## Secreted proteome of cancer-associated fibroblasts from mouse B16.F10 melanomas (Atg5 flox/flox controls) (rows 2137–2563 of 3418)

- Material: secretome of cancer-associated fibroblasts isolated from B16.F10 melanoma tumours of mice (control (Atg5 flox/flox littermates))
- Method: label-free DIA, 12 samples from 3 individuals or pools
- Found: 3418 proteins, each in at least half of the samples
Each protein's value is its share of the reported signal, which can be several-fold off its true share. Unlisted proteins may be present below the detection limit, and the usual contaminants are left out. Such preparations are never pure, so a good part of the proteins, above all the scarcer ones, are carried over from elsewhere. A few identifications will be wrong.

- Fzd7; 33 ppm, usual location: cell membrane and endosome membrane
- Zc3h18; 33 ppm, usual location: nucleus
- Gulp1; 33 ppm, usual location: cytoplasm
- Srp68; 33 ppm, usual location: cytoplasm and nucleus
- Paf1; 33 ppm, usual location: nucleus
- Klc1; 33 ppm, usual location: cell projection and growth cone
- Wdr26; 33 ppm, usual location: cytoplasm and nucleus
- Usp47; 33 ppm, usual location: cytoplasm
- Dync1li2; 33 ppm, usual location: cytoplasm and cytoskeleton
- Ncbp1; 33 ppm, usual location: nucleus and cytoplasm
- Fxr2; 33 ppm, usual location: cytoplasm and cytoplasmic ribonucleoprotein granule
- Rpp40; 33 ppm, usual location: nucleus and nucleolus
- Sh3glb2; 33 ppm, usual location: cytoplasm
- Q8CCC3 – Uncharacterized protein C12orf56 homolog; 33 ppm
- Lhpp; 33 ppm, usual location: cytoplasm and nucleus
- Bag2; 33 ppm
- Unc45a; 33 ppm, usual location: cytoplasm and perinuclear region
- Ddx18; 33 ppm, usual location: nucleus and nucleolus
- Carm1; 33 ppm, usual location: nucleus and cytoplasm
- Zc3h4; 33 ppm, usual location: chromosome
- Cbl; 33 ppm, usual location: cytoplasm and cell membrane
- Atg3; 33 ppm, usual location: cytoplasm
- Rab18; 33 ppm, usual location: endoplasmic reticulum and Golgi
- Plcb4; 32 ppm
- Zw10; 32 ppm, usual location: cytoplasm and endoplasmic reticulum
- B4gat1; 32 ppm, usual location: Golgi
- Elp1; 32 ppm, usual location: cytoplasm and nucleus
- Tubg1; 32 ppm, usual location: cytoplasm and cytoskeleton
- Mprip; 32 ppm, usual location: cytoplasm and cytoskeleton
- Extl2; 32 ppm, usual location: endoplasmic reticulum
- Rap1b; 32 ppm, usual location: cell membrane and cytoplasm
- Fat3; 32 ppm, usual location: membrane
- Rbm14; 32 ppm, usual location: nucleus and nucleolus
- Arpc1a; 32 ppm, usual location: cytoplasm and cytoskeleton
- Dlst; 32 ppm, usual location: mitochondrion and nucleus
- Stom; 32 ppm, usual location: cell membrane and cytoplasm
- Ap3m1; 32 ppm, usual location: Golgi and cytoplasmic vesicle membrane
- Pop1; 32 ppm
- Sec24d; 32 ppm
- Sec24b; 32 ppm
- Dnm1; 32 ppm, usual location: cell membrane and membrane
- Polr1c; 32 ppm, usual location: nucleus and cytoplasm
- Hnrnph2; 32 ppm, usual location: nucleus and nucleoplasm
- Icam2; 32 ppm, usual location: membrane and cell projection
- Suclg1; 32 ppm, usual location: mitochondrion
- Efl1; 32 ppm
- Wasf1; 32 ppm, usual location: cytoplasm and cytoskeleton
- Ggt1; 32 ppm, usual location: cell membrane
- Slc38a2; 32 ppm, usual location: cell membrane
- Usp10; 31 ppm, usual location: cytoplasm and nucleus
- ENSEMBL:ENSBTAP00000014147; 31 ppm
- Cdkn2c; 31 ppm
- Smarca5; 31 ppm, usual location: nucleus and chromosome
- Pdha1; 31 ppm, usual location: mitochondrion
- Gtpbp1; 31 ppm, usual location: cytoplasm
- Mpst; 31 ppm, usual location: cytoplasm and mitochondrion
- Pabpc4; 31 ppm
- Kpna3; 31 ppm, usual location: cytoplasm and nucleus
- Ctc1; 31 ppm, usual location: nucleus and chromosome
- Palm; 31 ppm, usual location: cell membrane and cell projection
- Zc3h15; 31 ppm, usual location: cytoplasm and nucleus
- Srp72; 31 ppm
- Xpo7; 31 ppm, usual location: cytoplasm and nucleus
- Washc4; 31 ppm, usual location: early endosome
- Hdac2; 31 ppm, usual location: nucleus and cytoplasm
- Trmt5; 31 ppm, usual location: mitochondrion and nucleus
- Dnajc9; 31 ppm, usual location: nucleus and cytoplasm
- Samhd1; 31 ppm, usual location: nucleus and chromosome
- Cx3cl1; 31 ppm, usual location: cell membrane and secreted
- Adh7; 31 ppm, usual location: cytoplasm
- Pxn; 31 ppm, usual location: cytoplasm and cytoskeleton
- Faf1; 31 ppm, usual location: nucleus
- Cobll1; 31 ppm
- Ppcs; 31 ppm
- Scamp3; 31 ppm, usual location: membrane
- Fam50a; 31 ppm, usual location: nucleus
- Fip1l1; 31 ppm, usual location: nucleus
- Hdgfl2; 31 ppm, usual location: cytoplasm and nucleus
- Akap8; 31 ppm, usual location: nucleus and nucleolus
- Gorasp2; 31 ppm, usual location: Golgi and endoplasmic reticulum
- Clpp; 31 ppm, usual location: mitochondrion
- Hmgn3; 31 ppm, usual location: nucleus
- Idh3g; 31 ppm, usual location: mitochondrion
- Hagh; 30 ppm, usual location: mitochondrion and cytoplasm
- Lrrc4b; 30 ppm, usual location: membrane and presynaptic cell membrane
- Ache; 30 ppm, usual location: synapse and secreted
- Eps15l1; 30 ppm, usual location: cell membrane and nucleus
- Ndufab1; 30 ppm, usual location: mitochondrion
- Rab2a; 30 ppm, usual location: endoplasmic reticulum and melanosome
- Nmral1; 30 ppm, usual location: cytoplasm and perinuclear region
- Fam98b; 30 ppm, usual location: nucleus and cytoplasm
- Ndrg3; 30 ppm
- Mia3; 30 ppm, usual location: endoplasmic reticulum
- Clasp2; 30 ppm, usual location: cytoplasm and cytoskeleton
- Znf622; 30 ppm, usual location: cytoplasm and nucleus
- Nudt9; 30 ppm, usual location: mitochondrion
- Vps39; 30 ppm, usual location: cytoplasm and lysosome
- Abcf2; 30 ppm
- Nle1; 30 ppm, usual location: nucleus and nucleolus
- Utp25; 30 ppm, usual location: nucleus and nucleolus
- Furin; 30 ppm, usual location: Golgi and cell membrane
- Hmgn2; 30 ppm, usual location: nucleus and cytoplasm
- Adissp; 30 ppm, usual location: secreted
- Scrib; 30 ppm, usual location: cell membrane and cell junction
- Wdr5; 30 ppm, usual location: nucleus
- Ubtf; 30 ppm, usual location: nucleus and nucleolus
- Vdac1; 30 ppm, usual location: mitochondrion and cell membrane
- Pspc1; 30 ppm, usual location: nucleus and nucleolus
- Dpf2; 30 ppm, usual location: nucleus and cytoplasm
- Plcd1; 30 ppm
- Ush1g; 30 ppm, usual location: cytoplasm and cytosol
- Rab21; 29 ppm, usual location: endoplasmic reticulum and Golgi
- Dus3l; 29 ppm
- Sntb2; 29 ppm, usual location: membrane and cytoplasmic vesicle
- Srsf9; 29 ppm, usual location: nucleus
- Dhx29; 29 ppm, usual location: cytoplasm
- Mindy3; 29 ppm, usual location: nucleus
- Sdha; 29 ppm, usual location: mitochondrion
- Hdac1; 29 ppm, usual location: nucleus
- Ccar2; 29 ppm, usual location: nucleus and cytoplasm
- Mdga2; 29 ppm, usual location: cell membrane
- Stambp; 29 ppm, usual location: nucleus and membrane
- Dynlt3; 29 ppm, usual location: nucleus and cytoplasm
- Atg5; 29 ppm, usual location: cytoplasm and preautophagosomal structure membrane
- Itgav; 29 ppm, usual location: cell membrane and cell junction
- Ncapd2; 29 ppm, usual location: nucleus and cytoplasm
- Exosc7; 29 ppm, usual location: nucleus and nucleolus
- Sec22b; 29 ppm, usual location: endoplasmic reticulum and Golgi
- Triobp; 29 ppm, usual location: nucleus and cytoplasm
- Edc4; 29 ppm, usual location: cytoplasm and p-body
- Asrgl1; 29 ppm, usual location: cytoplasm
- Hpf1; 29 ppm, usual location: chromosome and nucleus
- Prmt3; 29 ppm, usual location: cytoplasm and cytosol
- Crlf3; 29 ppm, usual location: cytoplasm
- Ccdc43; 29 ppm
- Sorbs3; 29 ppm, usual location: cell junction and focal adhesion
- Gstt1; 29 ppm, usual location: cytoplasm and nucleus
- Metrnl; 29 ppm, usual location: secreted
- Tiprl; 29 ppm, usual location: cytoplasm
- Naa20; 29 ppm, usual location: cytoplasm and nucleus
- Aprt; 29 ppm, usual location: cytoplasm
- Xpo5; 29 ppm, usual location: nucleus and cytoplasm
- Tex264; 29 ppm, usual location: endoplasmic reticulum and cytoplasmic vesicle
- Vps16; 29 ppm, usual location: late endosome membrane and lysosome
- Lrba; 29 ppm, usual location: cell membrane and endoplasmic reticulum
- Tax1bp3; 29 ppm, usual location: cytoplasm and nucleus
- Cdkn1b; 29 ppm, usual location: nucleus and cytoplasm
- Rab10; 28 ppm, usual location: cytoplasmic vesicle membrane and Golgi
- Kdm1a; 28 ppm, usual location: nucleus and chromosome
- Sh3pxd2b; 28 ppm, usual location: cytoplasm and cell projection
- Rnf181; 28 ppm
- Arl8b; 28 ppm, usual location: late endosome membrane and lysosome
- Qtrt2; 28 ppm, usual location: cytoplasm and mitochondrion
- ENSEMBL:ENSBTAP00000032840; 28 ppm
- Clip2; 28 ppm, usual location: cytoplasm and cytoskeleton
- Epb41; 28 ppm, usual location: nucleus and cytoplasm
- Pih1d1; 28 ppm, usual location: nucleus
- Ovca2; 28 ppm
- Usp4; 28 ppm, usual location: cytoplasm and nucleus
- Acot13; 28 ppm, usual location: cytoplasm and cytosol
- Appl1; 28 ppm, usual location: early endosome membrane and nucleus
- Ipo11; 28 ppm, usual location: cytoplasm and nucleus
- Rab3gap1; 28 ppm, usual location: cytoplasm and endoplasmic reticulum
- Ppfibp1; 28 ppm, usual location: cytoplasm and cell cortex
- Kirrel1; 28 ppm, usual location: cell membrane
- Ubqln2; 28 ppm, usual location: cytoplasm and nucleus
- Poldip3; 28 ppm, usual location: nucleus and cytoplasm
- Commd5; 28 ppm, usual location: nucleus and cytoplasm
- Abhd14b; 28 ppm, usual location: cytoplasm and nucleus
- Tdp1; 28 ppm, usual location: nucleus and cytoplasm
- Adam12; 28 ppm, usual location: membrane
- Irf3; 28 ppm, usual location: cytoplasm and nucleus
- Psmg4; 28 ppm
- Cnpy3; 28 ppm, usual location: endoplasmic reticulum
- Mef2b; 28 ppm, usual location: nucleus
- Usp24; 28 ppm
- Hhipl1; 28 ppm, usual location: secreted
- Prpf3; 28 ppm, usual location: nucleus
- Zdhhc5; 28 ppm, usual location: cell membrane
- Ccn4; 28 ppm, usual location: secreted
- Ifrd1; 28 ppm
- Rbm22; 28 ppm, usual location: nucleus and cytoplasm
- Plxna1; 28 ppm, usual location: cell membrane
- Exosc9; 28 ppm, usual location: cytoplasm and nucleus
- Tial1; 28 ppm, usual location: nucleus and cytoplasm
- Srrm1; 28 ppm, usual location: nucleus
- Elp2; 28 ppm, usual location: cytoplasm and nucleus
- Mob1b/Mob1a; 28 ppm, usual location: cytoplasm and nucleus
- Mapre3; 28 ppm, usual location: cytoplasm and cytoskeleton
- Sox10; 28 ppm, usual location: cytoplasm and nucleus
- Nup50; 28 ppm, usual location: nucleus and nuclear pore complex
- Mtor; 28 ppm, usual location: lysosome and endoplasmic reticulum
- Slc44a1; 28 ppm, usual location: cell membrane and mitochondrion
- Hpse; 28 ppm, usual location: lysosome and secreted
- Man1c1; 27 ppm
- Ubqln4; 27 ppm, usual location: nucleus and cytoplasm
- Nectin3; 27 ppm, usual location: cell membrane and postsynaptic cell membrane
- Map1s; 27 ppm, usual location: nucleus and cytoplasm
- Cab39; 27 ppm, usual location: cytoplasm
- Ivd; 27 ppm, usual location: mitochondrion
- Loxl2; 27 ppm, usual location: secreted and extracellular space
- Rabgef1; 27 ppm, usual location: cytoplasm and early endosome
- Uros; 27 ppm, usual location: cytoplasm and cytosol
- Anxa7; 27 ppm
- Gbp6; 27 ppm, usual location: cytoplasmic vesicle
- Aip; 27 ppm, usual location: cytoplasm
- Vti1b; 27 ppm, usual location: early endosome membrane and late endosome membrane
- Prune1; 27 ppm, usual location: cytoplasm and nucleus
- Txlna; 27 ppm
- Selenom; 27 ppm, usual location: cytoplasm and perinuclear region
- Tagln2; 27 ppm
- Nhp2; 27 ppm, usual location: nucleus and nucleolus
- Yrdc; 27 ppm, usual location: cytoplasm and mitochondrion
- Metap1; 27 ppm, usual location: cytoplasm
- Ap1g1; 27 ppm, usual location: Golgi and cytoplasmic vesicle
- Pde11a; 27 ppm, usual location: cytoplasm and cytosol
- Napg; 27 ppm, usual location: membrane and Golgi
- Akr1b10; 27 ppm
- Espn; 27 ppm, usual location: cytoplasm and cytoskeleton
- Bop1; 27 ppm, usual location: nucleus and nucleolus
- Hnrnpll; 27 ppm
- Eif4e3; 27 ppm
- Pcdh7; 27 ppm
- Cct6b; 27 ppm, usual location: cytoplasm
- Rpa3; 27 ppm, usual location: nucleus
- Fam91a1; 27 ppm, usual location: Golgi and cytoplasmic vesicle
- Carnmt1; 27 ppm, usual location: cytoplasm and cytosol
- Akt1; 26 ppm, usual location: cytoplasm and nucleus
- Mms19; 26 ppm, usual location: nucleus and cytoplasm
- Nubp1; 26 ppm, usual location: cytoplasm and nucleus
- Wdr6; 26 ppm, usual location: cytoplasm
- Gtf2f1; 26 ppm, usual location: nucleus
- Gjc1; 26 ppm, usual location: cell membrane and cell junction
- Prpf38b; 26 ppm, usual location: nucleus
- Scyl1; 26 ppm, usual location: cytoplasm and cytoskeleton
- Slc2a1; 26 ppm, usual location: cell membrane and photoreceptor inner segment
- Ankrd17; 26 ppm, usual location: cytoplasm and nucleus
- Exosc10; 26 ppm, usual location: cytoplasm and nucleus
- Trip6; 26 ppm, usual location: cytoplasm and cytoskeleton
- S100a4; 26 ppm, usual location: secreted and nucleus
- Apaf1; 26 ppm, usual location: cytoplasm
- Rabl6; 26 ppm, usual location: nucleus and cytoplasm
- Arhgef2; 26 ppm, usual location: cytoplasm and cytoskeleton
- Kyat1; 26 ppm, usual location: cytoplasm and cytosol
- Heatr3; 26 ppm
- Tsr1; 26 ppm, usual location: nucleus and nucleolus
- Spring1; 26 ppm, usual location: Golgi
- Sh3kbp1; 26 ppm, usual location: cytoplasm and cytoskeleton
- Atrn; 26 ppm, usual location: cell membrane
- Tsfm; 26 ppm, usual location: mitochondrion
- Sart1; 26 ppm, usual location: nucleus
- Top3b; 26 ppm
- Gcat; 26 ppm, usual location: mitochondrion and nucleus
- Tubgcp2; 26 ppm, usual location: cytoplasm and cytoskeleton
- Nt5dc1; 26 ppm
- Kcmf1; 26 ppm, usual location: cytoplasm and late endosome
- Dcbld2; 26 ppm, usual location: membrane
- Dynlt1; 26 ppm, usual location: Golgi and cytoplasm
- Prkg1; 26 ppm, usual location: cytoplasm
- Inf2; 26 ppm, usual location: cytoplasm and perinuclear region
- Cpped1; 26 ppm, usual location: cytoplasm
- Xylt2; 26 ppm, usual location: Golgi and secreted
- Aamp; 26 ppm
- Ap3s1; 25 ppm, usual location: Golgi and cytoplasmic vesicle membrane
- Rbbp5; 25 ppm, usual location: nucleus
- Stam; 25 ppm, usual location: cytoplasm and early endosome membrane
- Usp19; 25 ppm, usual location: endoplasmic reticulum
- Pacsin3; 25 ppm, usual location: cytoplasm and cell membrane
- Map1a; 25 ppm, usual location: cytoplasm and cytoskeleton
- Cul2; 25 ppm, usual location: nucleus
- Gamt; 25 ppm, usual location: cell projection and microvillus
- Ciao2b; 25 ppm, usual location: nucleus and cytoplasm
- Ramac; 25 ppm, usual location: nucleus
- Mea1; 25 ppm
- Impa2; 25 ppm, usual location: cytoplasm
- Ppp1r12c; 25 ppm, usual location: cytoplasm and cytoskeleton
- Ptprg; 25 ppm, usual location: membrane
- Cpd; 25 ppm, usual location: cell membrane
- Xpot; 25 ppm, usual location: nucleus and cytoplasm
- Fam107a; 25 ppm, usual location: nucleus and cytoplasm
- Cd151; 25 ppm, usual location: cell membrane
- Gnpda2; 25 ppm, usual location: cytoplasm
- Htatsf1; 25 ppm, usual location: nucleus and chromosome
- Nxf1; 25 ppm, usual location: nucleus and nucleoplasm
- Ca9; 25 ppm, usual location: nucleus and nucleolus
- Ptrhd1; 25 ppm
- Poglut3; 25 ppm, usual location: endoplasmic reticulum
- Qki; 25 ppm, usual location: cytoplasm and nucleus
- Ilk; 25 ppm, usual location: cell junction and focal adhesion
- Vac14; 25 ppm, usual location: endosome membrane and microsome membrane
- Lamb1; 25 ppm, usual location: secreted and extracellular space
- Eef1akmt1; 25 ppm, usual location: cytoplasm
- Pdxp; 25 ppm, usual location: cytoplasm and cytosol
- Gsta3; 25 ppm, usual location: cytoplasm
- Acss2; 25 ppm, usual location: cytoplasm and cytosol
- Adss1; 25 ppm, usual location: cytoplasm and membrane
- Cd2bp2; 25 ppm, usual location: cytoplasm and nucleus
- Gsk3b; 25 ppm, usual location: cytoplasm and nucleus
- Wdr45b; 25 ppm, usual location: preautophagosomal structure and lysosome
- Stc1; 25 ppm, usual location: secreted
- Hpcal1/Ncald; 25 ppm, usual location: membrane
- Lgals8; 25 ppm, usual location: cytoplasmic vesicle and cytoplasm
- Polr2d; 25 ppm, usual location: nucleus
- Uap1; 24 ppm, usual location: cytoplasm and cytosol
- Avl9; 24 ppm, usual location: recycling endosome and membrane
- Pola2; 24 ppm, usual location: nucleus
- Slc25a5; 24 ppm, usual location: mitochondrion and membrane
- Nrp1; 24 ppm, usual location: mitochondrion and cell membrane
- Eif2b2; 24 ppm, usual location: cytoplasm and cytosol
- Lancl2; 24 ppm, usual location: nucleus and cytoplasm
- Prkar2a; 24 ppm, usual location: cytoplasm and cell membrane
- Mlst8; 24 ppm, usual location: lysosome and cytoplasm
- Hsd17b10; 24 ppm, usual location: mitochondrion
- Ctps2; 24 ppm
- Smarca4; 24 ppm, usual location: nucleus
- Hgh1; 24 ppm
- Cnot3; 24 ppm, usual location: nucleus and cytoplasm
- Smarce1; 24 ppm, usual location: nucleus
- Smap1; 24 ppm, usual location: cell membrane
- Stxbp1; 24 ppm, usual location: cytoplasm and cytosol
- Arih2; 24 ppm, usual location: nucleus and cytoplasm
- Clasp1; 24 ppm, usual location: cytoplasm and cytoskeleton
- Gna11; 24 ppm, usual location: cell membrane and cytoplasm
- Armc10; 24 ppm, usual location: endoplasmic reticulum and mitochondrion
- Hkdc1; 24 ppm, usual location: cytoplasm and mitochondrion
- Ube2b; 24 ppm, usual location: cell membrane and nucleus
- Cdh19; 24 ppm
- Tssc4; 24 ppm, usual location: nucleus and cytoplasm
- Smarcc2; 24 ppm, usual location: nucleus
- Cryl1; 24 ppm, usual location: cytoplasm
- Nhsl3; 24 ppm
- Tmod1; 24 ppm, usual location: cytoplasm and cytoskeleton
- Septin5; 24 ppm, usual location: cytoplasm and cytoskeleton
- Tns2; 24 ppm, usual location: cell junction and focal adhesion
- Lrpap1; 24 ppm, usual location: rough endoplasmic reticulum lumen and endoplasmic reticulum
- Cpne3; 24 ppm, usual location: nucleus and cytoplasm
- Lss; 24 ppm, usual location: endoplasmic reticulum
- Rnaseh2c; 24 ppm, usual location: nucleus
- Pold2; 23 ppm, usual location: nucleus
- Lztfl1; 23 ppm, usual location: cytoplasm
- Eps15; 23 ppm, usual location: cytoplasm and cell membrane
- Hspa14; 23 ppm, usual location: cytoplasm and cytosol
- Pithd1; 23 ppm, usual location: cytoplasm
- Vps11; 23 ppm, usual location: late endosome membrane and lysosome
- Cpeb4; 23 ppm, usual location: cytoplasm and cell projection
- Serpinb9; 23 ppm
- Slain2; 23 ppm, usual location: cytoplasm and cytoskeleton
- Eipr1; 23 ppm, usual location: Golgi
- Tmf1; 23 ppm, usual location: cytoplasm and nucleus
- Cog2; 23 ppm, usual location: Golgi
- Cyb5b; 23 ppm, usual location: mitochondrion
- Fbxo22; 23 ppm, usual location: cytoplasm and myofibril
- Rbm28; 23 ppm, usual location: nucleus and nucleolus
- Pla2g2e; 23 ppm, usual location: secreted and cytoplasm
- Acads; 23 ppm, usual location: mitochondrion
- Bicd2; 23 ppm, usual location: Golgi and cytoplasm
- Tprkb; 23 ppm, usual location: cytoplasm and cytosol
- Ppa2; 23 ppm, usual location: mitochondrion
- Rbm17; 23 ppm, usual location: nucleus
- Rcn1; 23 ppm, usual location: endoplasmic reticulum
- Luzp1; 23 ppm, usual location: cytoplasm and cytoskeleton
- Dcaf1; 23 ppm, usual location: cytoplasm and nucleus
- Armc1; 23 ppm, usual location: cytoplasm and mitochondrion
- Fam98a; 23 ppm
- Efna5; 23 ppm, usual location: cell membrane and membrane
- Col1a1; 23 ppm, usual location: secreted and extracellular space
- Acadm; 23 ppm, usual location: mitochondrion
- Cit; 23 ppm, usual location: cytoplasm
- Clint1; 23 ppm, usual location: cytoplasm and perinuclear region
- Sulf2; 23 ppm, usual location: endoplasmic reticulum and Golgi
- Ptk2; 23 ppm, usual location: cell junction and focal adhesion
- Wdr91; 23 ppm, usual location: early endosome membrane and late endosome membrane
- Gtf2f2; 23 ppm, usual location: nucleus
- Ugdh; 23 ppm
- Tax1bp1; 23 ppm, usual location: cytoplasm and mitochondrion
- Bloc1s3; 23 ppm, usual location: cytoplasm
- Ttc38; 23 ppm
- Fgf21; 23 ppm, usual location: secreted
- Rrp12; 23 ppm, usual location: nucleus and nucleolus
- Col1a2; 22 ppm, usual location: secreted and extracellular space
- Sod3; 22 ppm, usual location: secreted and extracellular space
- Lage3; 22 ppm, usual location: cytoplasm and nucleus
- Exosc8; 22 ppm, usual location: cytoplasm and nucleus
- Wdr13; 22 ppm, usual location: nucleus
- Rigi; 22 ppm, usual location: cytoplasm and cell projection
- Rcc1; 22 ppm, usual location: nucleus and chromosome
- Txnrd2; 22 ppm, usual location: mitochondrion
- Atp6v0d1; 22 ppm, usual location: membrane and lysosome
- Mfap1a/Mfap1b; 22 ppm, usual location: nucleus
- Prmt7; 22 ppm, usual location: cytoplasm and cytosol
- Pip5k1a; 22 ppm, usual location: cell membrane and cytoplasm
- Cttnbp2nl; 22 ppm, usual location: cell projection and lamellipodium
- Myo1b; 22 ppm
- Erbin; 22 ppm, usual location: cell junction and hemidesmosome
- Appl2; 22 ppm, usual location: early endosome membrane and nucleus
- Mapk12; 22 ppm, usual location: cytoplasm and nucleus
- Arhgef7; 22 ppm, usual location: cell junction and focal adhesion
- Macrod1; 22 ppm, usual location: nucleus
- Sin3a; 22 ppm, usual location: nucleus and nucleolus
- Gpld1; 22 ppm, usual location: secreted
- Bud31; 22 ppm, usual location: nucleus
- Washc5; 22 ppm, usual location: cytoplasm and cytosol
- Zbtb8os; 22 ppm
- Rbm10; 22 ppm, usual location: nucleus
- Ahcyl1; 22 ppm, usual location: endoplasmic reticulum and cytoplasm
- Phb1; 22 ppm, usual location: mitochondrion and nucleus
- Tm7sf3; 22 ppm, usual location: cell membrane
- Pcyt1a; 22 ppm, usual location: cytoplasm and cytosol
- Klc2; 22 ppm, usual location: cytoplasm and cytoskeleton
- Poldip2; 22 ppm, usual location: mitochondrion and nucleus
- Eif4g3; 22 ppm
- Idi1; 22 ppm, usual location: peroxisome
- Llph; 22 ppm, usual location: nucleus and nucleolus
- Snap23; 22 ppm, usual location: cell membrane and synapse
- Rnps1; 22 ppm, usual location: nucleus and cytoplasm
- Commd6; 22 ppm, usual location: nucleus and cytoplasm
- Bloc1s1; 22 ppm, usual location: mitochondrion and cytoplasm
- Gla; 22 ppm, usual location: lysosome
- Saal1; 22 ppm, usual location: nucleus
- Bag1; 22 ppm, usual location: nucleus and cytoplasm
- Chm; 22 ppm, usual location: cytoplasm and cytosol
- Als2; 22 ppm
- Dda1; 21 ppm
- Polr2i; 21 ppm, usual location: nucleus and nucleolus
- Elp4; 21 ppm, usual location: cytoplasm and nucleus
- Chkb; 21 ppm
- Map2; 21 ppm, usual location: cytoplasm and cytoskeleton